HIKESHI – Protein Hikeshi in Homo sapiens (entries 1 to 224 of 449)

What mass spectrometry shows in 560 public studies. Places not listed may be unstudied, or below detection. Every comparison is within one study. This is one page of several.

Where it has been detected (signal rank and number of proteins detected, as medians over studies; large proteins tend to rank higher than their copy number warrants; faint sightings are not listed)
- double-positive cells — #590 of 5800 (1 study)
- neurons — #680 of 5800 (1 study)
- OVCAR-8 cells — #770 of 4100 (2 studies, 460 to 1100)
- telencephalic organoids — #1000 of 5900 (1 study)
- jejunal enteroids — #1100 of 6700 (1 study)
- IMR-90 cells — #1400 of 7500 (1 study)
- lentoid bodies — #1800 of 8700 (1 study)
- LP-1 cells — #1800 of 8100 (1 study)
- A2780 cells — #1700 of 7300 (3 studies, 1700 to 2700)
- SK-N-BE(2) cells — #1700 of 6600 (2 studies, 1100 to 2400)
- QBI-293 cells — #1800 of 7000 (1 study)
- cultured adipocytes — #1700 of 6000 (1 study)
- OVSAHO cells — #1500 of 5000 (1 study)
- 1321N1 cells — #2300 of 11000 (1 study)
- BE(2)-C cells — #1800 of 5400 (2 studies, 1300 to 2300)
- articular chondrocytes — #2100 of 7200 (1 study)
- cerebral organoids — #2000 of 6800 (3 studies, 1900 to 2400)
- platelets — #1500 of 3800 (2 studies, 1200 to 1800)
- interventricular septum — #1800 of 5400 (1 study)
- skeletal muscle — #1300 of 3000 (9 studies, middle half 1300 to 1900)
- EBC-1 cells — #2100 of 7100 (1 study)
- H1299 cells — #2100 of 7300 (3 studies, 1900 to 2300)
- hESC-derived organoids — #2100 of 7200 (1 study)
- skin-derived mast cells — #1600 of 4100 (1 study)
- kidney endothelial cells — #2300 of 8500 (1 study)
- KG-1a cells — #1900 of 6000 (1 study)
- iPSC-derived dopaminergic neurons — #2400 of 8800 (1 study)
- HCC1937 cells — #1600 of 4100 (1 study)
- A375R cells — #1900 of 5600 (1 study)
- memory T cells — #2000 of 5500 (1 study)
- EA.hy926 cells — #2300 of 7900 (2 studies, 2200 to 2500)
- differentiated neurons — #1500 of 3200 (1 study)
- OPM-2 cells — #2400 of 8100 (1 study)
- melanoma cells — #2300 of 7400 (1 study)
- LS1034 cells — #2400 of 7900 (1 study)
- induced pluripotent stem cells — #2400 of 7800 (13 studies, middle half 2000 to 2800)
- lung endothelial cells — #2500 of 8500 (1 study)
- mobilized peripheral blood CD34+ cells — #2500 of 8300 (1 study)
- ME-1 cells — #2100 of 5800 (1 study)
- CaOV3 cells — #2000 of 5000 (1 study)
- Merkel cell carcinoma xenograft tumor (Homo sapiens with Mus musculus) — #2900 of 11000 (1 study)
- Jurkat cells — #2200 of 6500 (14 studies, middle half 1900 to 2700)
- SK-N-BE(2)-C cells — #1900 of 4700 (1 study)
- BT-20 cells — #1800 of 4000 (1 study)
- lymphoma cell lines — #2700 of 9100 (1 study)
- HEK293T cells (Homo sapiens with Severe acute respiratory syndrome coronavirus 2) — #2000 of 5200 (1 study)
- iPSC-derived midbrain dopaminergic neurons — #2300 of 6800 (2 studies, 1800 to 2900)
- leukemic stem/progenitor cells — #2500 of 7800 (1 study)
- jejunal mucosa — #2300 of 6400 (1 study)
- naive T cells — #2100 of 5400 (1 study)
- teratoma — #1700 of 3400 (1 study)
- MCF-7 cells — #2300 of 6400 (16 studies, middle half 2000 to 3100)
- MAST109 cells — #2700 of 8700 (1 study)
- Panc 10.05 cells — #2200 of 5500 (1 study)
- brain endothelial cells — #2700 of 8500 (1 study)
- cholangiocytes — #2600 of 7500 (1 study)
- sperm — #2000 of 4500 (4 studies, 820 to 3400)
- induced neurons — #2500 of 7000 (4 studies, 1800 to 2900)
- diffuse intrinsic pontine glioma cells — #1900 of 3800 (1 study)
- KURAMOCHI cells — #2200 of 5100 (1 study)
- MO3.13 cells — #1700 of 3200 (1 study)
- glioblastoma cells — #2500 of 6900 (2 studies, 1900 to 3200)
- HMy2.C1R cells — #2700 of 7700 (1 study)
- pancreatic cancer cell lines — #1800 of 3500 (1 study)
- SK-N-BE(2) cells (Homo sapiens with Human alphaherpesvirus 3) — #2300 of 5600 (1 study)
- myocardium — #1700 of 2800 (1 study)
- H460 cells — #2500 of 6500 (1 study)
- HCT-15 cells — #2400 of 5900 (2 studies, 1900 to 2900)
- microglia — #2700 of 7200 (1 study)
- tonsil — #2200 of 5000 (1 study)
- iPSC-derived midbrain progenitor cells — #2600 of 6700 (1 study)
- NB4 cells — #2200 of 4900 (2 studies)
- peripheral blood mononuclear cells — #2600 of 6500 (2 studies, 2300 to 2800)
- MDA-MB-468 cells — #2800 of 7400 (2 studies, 2600 to 2900)
- soleus muscle — #2200 of 4700 (2 studies, 1900 to 2400)
- LGG275 astrocytoma cells — #2300 of 5300 (1 study)
- U2OS cells — #2600 of 6400 (11 studies, middle half 2000 to 3900)
- cardiac endothelial cells — #3000 of 8400 (1 study)
- ACH-3P cells — #1600 of 2600 (1 study)
- 22Rv1 cells — #2500 of 6000 (3 studies, 1800 to 3500)
- iPSC-derived neurons — #2700 of 6900 (5 studies, 1900 to 3100)
- skin organoid epidermis — #2700 of 7100 (1 study)
- glioma stem cells — #3000 of 8500 (2 studies, 2900 to 3200)
- JSQ-3 cells — #1900 of 3300 (1 study)
- HEK293 Flp-In cells — #3000 of 8400 (1 study)
- HEK293T cells — #2500 of 5700 (30 studies, middle half 2100 to 2900)
- NCI-H660 cells — #3200 of 9500 (1 study)
- MDA-MB-415 cells — #2100 of 4000 (1 study)
- A1847 cells — #2200 of 4400 (1 study)
- head and neck squamous cell carcinoma tumor — #3200 of 9200 (1 study)
- SET-2 cells — #2600 of 5900 (1 study)
- neural progenitor cells — #2900 of 7300 (3 studies, 530 to 3100)
- colon cancer cells — #2600 of 6100 (1 study)
- NCI-H1975 cells — #3000 of 7900 (1 study)
- BLM cells — #3000 of 7700 (1 study)
- ES-2 cells — #2300 of 4800 (1 study)
- Capan-2 cells — #2400 of 4900 (1 study)
- BT40 cells — #2300 of 4600 (1 study)
- pancreatic stellate cells — #2200 of 4200 (1 study)
- peripheral blood leukocytes — #2200 of 4100 (1 study)
- MEG-01 cells — #2900 of 7300 (2 studies, 2500 to 3300)
- JeKo-1 cells — #2500 of 5500 (1 study)
- aortic endothelial cells — #3200 of 8600 (1 study)
- iPS cells — #2900 of 7100 (2 studies)
- brain microvascular endothelial cells — #2700 of 6300 (2 studies, 2600 to 2800)
- stem cell-derived cardiomyocyte aggregates — #2200 of 4000 (1 study)
- SH-SY5Y cells — #3000 of 7500 (11 studies, middle half 2100 to 3700)
- UM-UC-3 cells — #2500 of 5200 (1 study)
- left ventricle — #2700 of 6200 (3 studies, 2300 to 3800)
- T-REx-293 cells — #2900 of 7100 (2 studies, 2800 to 3000)
- subcutaneous adipose tissue — #2400 of 4800 (2 studies, 2200 to 2600)
- Ramos cells — #2800 of 6700 (2 studies, 2200 to 3500)
- IGROV1 cells — #2500 of 5200 (1 study)
- stem cell-derived islets — #2400 of 4700 (1 study)
- heart left ventricle — #2900 of 6800 (2 studies, 2200 to 3600)
- HEK293A cells — #2300 of 4400 (1 study)
- Mast97 cells — #3300 of 8700 (1 study)
- MCF10A cells — #3000 of 7400 (3 studies, 3000 to 4500)
- neutrophils — #2000 of 3200 (3 studies, 1700 to 2300)
- HaCaT cells — #3300 of 8400 (3 studies, 3000 to 4300)
- blood outgrowth endothelial cells — #3300 of 8300 (1 study)
- HT-29 cells — #3400 of 9100 (3 studies, 2400 to 3500)
- K562 cells — #2700 of 5900 (19 studies, middle half 1800 to 3300)
- mesangial cells — #3000 of 6800 (1 study)
- HEK293 cells — #3000 of 7100 (27 studies, middle half 2300 to 3500)
- liver endothelial cells — #3300 of 8400 (1 study)
- endothelial colony forming cells — #3300 of 8300 (1 study)
- neuroepithelial stem cells — #2000 of 3200 (1 study)
- Kasumi-1 cells — #2800 of 5900 (1 study)
- SK-MEL-147 cells — #3200 of 8000 (1 study)
- SD-1 cells — #2700 of 5700 (1 study)
- OCI-AML3 cells — #2600 of 5200 (2 studies, 2100 to 3100)
- low-density neutrophils — #2100 of 3200 (1 study)
- HUVEC — #3300 of 8500 (3 studies, 3000 to 3400)
- K029A cells — #2900 of 6300 (1 study)
- brain organoids (Homo sapiens with Oropouche virus) — #2600 of 5200 (1 study)
- SUP-T1 cells — #2000 of 3100 (1 study)
- synovial fibroblasts — #2800 of 6000 (1 study)
- Caco-2 cells (Homo sapiens with Severe acute respiratory syndrome coronavirus 2) — #2800 of 5900 (2 studies, 2300 to 3400)
- SK-OV-3 cells — #2600 of 4900 (2 studies, 1800 to 3400)
- LM3 cells — #2700 of 5300 (1 study)
- induced regulatory T cells — #2200 of 3500 (1 study)
- activated CD4+ T cells — #2200 of 3400 (1 study)
- Caco-2 cells — #2700 of 5200 (5 studies, 1900 to 3300)
- A375 cells — #2900 of 6100 (11 studies, middle half 2300 to 3800)
- 2102Ep cells — #2100 of 3200 (1 study)
- dermal microvascular endothelial cells — #3000 of 6700 (2 studies, 2600 to 3400)
- T cells — #2200 of 3300 (4 studies, 1700 to 3100)
- RPE-1 cells — #2500 of 4600 (1 study)
- P12-ICHIKAWA cells — #2200 of 3300 (1 study)
- pancreatic duct-like organoids — #2400 of 4200 (1 study)
- EGI-1 cells — #2900 of 5800 (1 study)
- KCNR cells — #3500 of 8700 (1 study)
- keratinocytes — #2400 of 4200 (1 study)
- THP-1 macrophages — #2800 of 5500 (3 studies, 2200 to 2900)
- A549 cells — #3300 of 7500 (14 studies, middle half 2800 to 3900)
- ovarian tumor — #3200 of 7300 (3 studies, 2600 to 3900)
- Panc-1 cells — #3200 of 7200 (4 studies, 1700 to 4400)
- WaGa cells (Homo sapiens with Merkel cell polyomavirus) — #2500 of 4200 (1 study)
- MOLT-4 cells — #3000 of 6100 (1 study)
- THP-1 macrophages (Homo sapiens with Vaccinia virus) — #3200 of 7200 (1 study)
- BeWo b30 cells — #2200 of 3300 (1 study)
- medulloblastoma tumor — #3500 of 8300 (1 study)
- T-ALL cells — #3300 of 7500 (1 study)
- iPSC-derived cardiac cells — #3200 of 6800 (1 study)
- HEL92.1.7 cells — #2900 of 5800 (1 study)
- SK-MEL-2 cells — #3100 of 6600 (1 study)
- cortical organoids — #2800 of 5400 (2 studies, 2300 to 3400)
- pancreatic islets — #3200 of 6900 (1 study)
- iPSC-derived myoblasts — #2900 of 5700 (1 study)
- monocyte-derived mature dendritic cells (Homo sapiens with Human alphaherpesvirus 1) — #2400 of 3900 (1 study)
- SUM159PT cells — #2900 of 5500 (3 studies, 1700 to 3200)
- MM.1S cells — #3100 of 6400 (6 studies, 2200 to 4700)
- stem cell-derived cerebral organoids — #2900 of 5600 (1 study)
- MV4-11 cells — #3200 of 6700 (5 studies, 1900 to 3500)
- AML cells — #3000 of 6000 (3 studies, 2800 to 3200)
- thoracic aorta — #3200 of 6800 (1 study)
- HPNE cells — #2700 of 4900 (1 study)
- prostate cancer organoids — #3300 of 7100 (1 study)
- white matter — #2300 of 3600 (1 study)
- iPSC-derived cardiomyocytes — #3200 of 6500 (3 studies, 1500 to 3300)
- BT-474 cells — #3100 of 6100 (3 studies, 3000 to 3900)
- LNCaP cells — #3200 of 6400 (4 studies, 2600 to 4100)
- C-28/I2 cells — #2400 of 3800 (1 study)
- neuroblastoma cells — #2400 of 3800 (1 study)
- heart — #2600 of 4200 (1 study)
- skin — #2900 of 5300 (2 studies)
- Expi293F cells — #2300 of 3400 (1 study)
- trophectoderm-like cells — #3700 of 8600 (1 study)
- LOUCY cells — #2400 of 3600 (1 study)
- exocrine pancreas — #3300 of 6700 (1 study)
- NT2-D1 cells — #2800 of 4800 (1 study)
- SeAx cells — #2400 of 3500 (1 study)
- lung adenocarcinoma cells — #3400 of 7100 (2 studies, 3200 to 3500)
- MDA-MB-231 cells — #3300 of 6700 (8 studies, middle half 2600 to 4200)
- OMM2.5 cells — #2300 of 3400 (1 study)
- medulloblastoma — #3500 of 7700 (2 studies, 3400 to 3600)
- LX-2 cells — #3400 of 7300 (2 studies, 2700 to 4200)
- iPSC-derived podocytes — #2300 of 3400 (1 study)
- PEER cells — #2300 of 3400 (1 study)
- cardiac organoids — #3300 of 6600 (1 study)
- myotubes — #2800 of 4800 (1 study)
- iPSC-derived cardiomyocyte differentiation culture — #2700 of 4400 (1 study)
- pluripotent stem cells — #3000 of 5600 (1 study)
- NIH:OVCAR-3 cells — #2800 of 4900 (1 study)
- urinary bladder — #2700 of 4600 (1 study)
- HL-60 cells — #3100 of 5700 (3 studies, 1800 to 3100)
- dermal fibroblasts — #3100 of 5700 (4 studies, 3000 to 5600)
- trophoblast stem cells — #2900 of 5200 (2 studies, 2600 to 3200)
- CCRF-CEM cells — #2500 of 3600 (1 study)
- A431 cells — #3200 of 6200 (2 studies, 2700 to 3700)
- Huh7 cells — #3700 of 8200 (5 studies, 2800 to 5000)
- SKOV3-IP1 cells — #3300 of 6300 (1 study)
- CD8+ CAR-T cells — #3300 of 6400 (1 study)
- T47D cells — #3100 of 5700 (4 studies, 2400 to 3900)
- DLD-1 cells — #3600 of 7800 (4 studies, 2800 to 4500)
- right atrial appendage — #2600 of 3900 (1 study)
- A549 cells (Homo sapiens with Influenza A virus) — #3500 of 7300 (2 studies, 3000 to 4100)
- prostate cancer cells — #3800 of 8400 (2 studies, 2700 to 4900)
- colon — #2900 of 4800 (1 study)
- NCI-H2030 cells — #3100 of 5600 (2 studies, 2800 to 3500)
- MIA PaCa-2 cells — #3100 of 5700 (4 studies, 2800 to 4300)
- SW480 cells — #3800 of 8200 (4 studies, 1400 to 4100)
- A549-ACE2 cells — #3200 of 5700 (1 study)